Fdps – Farnesyl pyrophosphate synthase in Rattus norvegicus

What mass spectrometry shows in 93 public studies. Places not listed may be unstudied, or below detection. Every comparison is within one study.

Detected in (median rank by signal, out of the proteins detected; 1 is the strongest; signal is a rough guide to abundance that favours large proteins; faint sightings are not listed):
cultured neuronal cells — no. 49 of 6300 (1 study)
PC12 cells — no. 100 of 3600 (3 studies, 64 to 560)
cardiac fibroblasts — no. 110 of 2800 (1 study)
prostate — no. 130 of 3900 (1 study)
INS-1 cells — no. 260 of 5000 (1 study)
astrocytes — no. 200 of 2200 (2 studies, 120 to 280)
INS-1 832/13 cells — no. 260 of 3200 (1 study)
INS-1E cells — no. 370 of 6300 (2 studies, 350 to 380)
liver — no. 300 of 3000 (14 studies, middle half 230 to 370)
cardiomyocytes — no. 320 of 3500 (4 studies, 130 to 970)
primary hepatocytes — no. 320 of 2200 (1 study)
oligodendrocyte precursor cells — no. 460 of 3400 (1 study)
C6 cells — no. 270 of 1100 (2 studies, 200 to 350)
heart primordium — no. 830 of 7200 (1 study)
primitive heart tube — no. 840 of 7100 (1 study)
cortical neurons — no. 580 of 3300 (2 studies, 130 to 1000)
trigeminal ganglion — no. 720 of 4800 (1 study)
spermatids — no. 700 of 4200 (1 study)
spinal cord — no. 870 of 5500 (4 studies, 830 to 2000)
spermatocytes — no. 820 of 4300 (1 study)
NR8383 cells — no. 790 of 3700 (2 studies, 650 to 940)
R28 cells — no. 880 of 4200 (1 study)
testis — no. 790 of 3000 (4 studies, 580 to 1000)
RCS cells — no. 910 of 3400 (1 study)
bronchoalveolar lavage fluid — no. 580 of 1100 (1 study)
skin — no. 500 of 780 (1 study)
Sertoli cells — no. 1300 of 4400 (1 study)
lateral septum — no. 1300 of 3800 (1 study)
cardiomyocyte-neuron co-culture — no. 1000 of 2500 (1 study)
lung — no. 1500 of 5100 (3 studies, 1100 to 1700)
brain — no. 1300 of 3200 (9 studies, middle half 1200 to 1500)
medial prefrontal cortex — no. 1500 of 4500 (1 study)
neurointermediate lobe of pituitary — no. 2000 of 7400 (2 studies, 1700 to 2300)
urine — no. 1100 of 1900 (1 study)
skeletal muscle — no. 1200 of 2600 (2 studies, 1100 to 1400)
ovary — no. 1200 of 2400 (1 study)
muscle — no. 950 of 1400 (1 study)
cerebral cortex — no. 1600 of 3900 (1 study)
colon — no. 1100 of 1800 (1 study)
cochlea — no. 1200 of 2000 (1 study)
medial amygdala — no. 1800 of 4500 (1 study)
hippocampus — no. 1900 of 4800 (7 studies, 1000 to 3200)
cerebellar white matter — no. 2000 of 4900 (1 study)
bone marrow mesenchymal stromal cells — no. 2400 of 7300 (1 study)
atrial cardiomyocytes — no. 1900 of 4400 (1 study)
frontal cortex — no. 2200 of 5800 (2 studies, 1900 to 2500)
kidney — no. 2200 of 5100 (5 studies, 1700 to 3200)
spleen — no. 1600 of 2600 (1 study)
right ventricle — no. 2300 of 5300 (1 study)
thymus — no. 2000 of 3800 (1 study)
heart left ventricle — no. 2000 of 3900 (1 study)
left ventricle — no. 2400 of 5400 (1 study)
nucleus accumbens — no. 2600 of 5900 (2 studies, 2000 to 3100)
submandibular gland — no. 2300 of 4700 (1 study)
neocortex — no. 2000 of 3300 (1 study)
left atrium — no. 2600 of 5600 (1 study)
heart — no. 2400 of 4500 (6 studies, 510 to 3000)
glomerulus — no. 2800 of 6200 (1 study)
right atrium — no. 2800 of 5700 (1 study)
kidney tubules — no. 3000 of 5900 (1 study)
cerebellum molecular layer — no. 2800 of 5100 (1 study)

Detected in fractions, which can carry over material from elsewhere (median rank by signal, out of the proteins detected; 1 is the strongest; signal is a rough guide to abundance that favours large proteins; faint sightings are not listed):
cultured neuronal cells, culture medium — no. 38 of 2900 (1 study)
INS-1E cells, cytoplasm — no. 150 of 6800 (1 study)
PC12 cells, culture medium — no. 86 of 1600 (2 studies, 61 to 110)
C6 cells, culture medium — no. 140 of 630 (1 study)
primary hepatocytes, culture medium — no. 190 of 720 (1 study)
liver, microsomes — no. 850 of 5400 (1 study)
cultured neurons, membranes — no. 690 of 2300 (1 study)
L6 myoblasts, membranes — no. 1200 of 6200 (1 study)

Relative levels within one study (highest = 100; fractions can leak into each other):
liver 100, testis 16, brain 9, skeletal muscle 9, down to heart 3
testis 100, skeletal muscle 60, lung 58, kidney 36
liver 100, testis 27, brain 17, kidney 7
tumor cell spheroids 100, angiotumoroids 64, microvascular fragment spheroids 22
fractions of INS-1E cells: cytoplasm 100, whole 33, membranes 2, nucleus 1

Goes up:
angiotumoroid (tumor cells plus microvascular fragments) vs microvascular fragment spheroid [angiotumoroids of primary rat breast tumor cells co-cultured with adipose-derived microvascular fragments in low-attachment culture vs spheroids of rat adipose-derived microvascular fragments grown in low-attachment culture]: 2.7x (n=4)
TNBS-induced ulcerative colitis vs untreated control [colon tissue of rats]: 2.2x (n=3)
3 days of differentiation vs undifferentiated myoblasts [membrane-enriched fraction of rat L6 myoblast cell line differentiated into myotubes]: 1.4x (n=3)
24 h after oleic acid vs before treatment [lung tissue of rats]: 1.8x (n=3)

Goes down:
angiotumoroid (tumor cells plus microvascular fragments) vs tumor cell spheroid [angiotumoroids of primary rat breast tumor cells co-cultured with adipose-derived microvascular fragments in low-attachment culture vs spheroids of primary rat breast tumor cells grown in low-attachment culture]: 1.6x (n=4)
thapsigargin 200 nM (24 h) vs untreated [rat INS-1E insulinoma cells]: 1.5x (n=2)
ZSF1 obese HFpEF vs WKY control [liver of rats]: 1.5x (n=5)
3D spheroid culture vs 2D monolayer culture [primary cells from DMBA-induced mammary tumours of female Wistar rats, expanded in culture]: 2.3x (n=5)

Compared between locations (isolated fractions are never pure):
brain vs liver [Rattus norvegicus]: 5x lower (n=3)
cytoplasm vs total lysate [Rattus norvegicus INS-1E cells]: 2.4x higher (n=3)
membrane fraction vs total lysate [Rattus norvegicus INS-1E cells]: 26x lower (n=3)
nucleus vs total lysate [Rattus norvegicus INS-1E cells]: 37x lower (n=3)
kidney vs lung [Rattus norvegicus]: 2.1x lower (n=8, technical repeats)
kidney vs liver [Rattus norvegicus]: 11x lower (n=3)
liver vs brain [Rattus norvegicus]: 11x higher (n=8, technical repeats)
skeletal muscle vs liver, both fresh frozen [Rattus norvegicus]: 27x lower (n=4)
skeletal muscle vs heart [Rattus norvegicus]: 3.1x higher (n=8, technical repeats)
leg muscle vs kidney [Rattus norvegicus]: 1.8x higher (n=4)
testis vs liver, both fresh frozen [Rattus norvegicus]: 13x lower (n=4)
testis vs kidney [Rattus norvegicus]: 2.8x higher (n=4)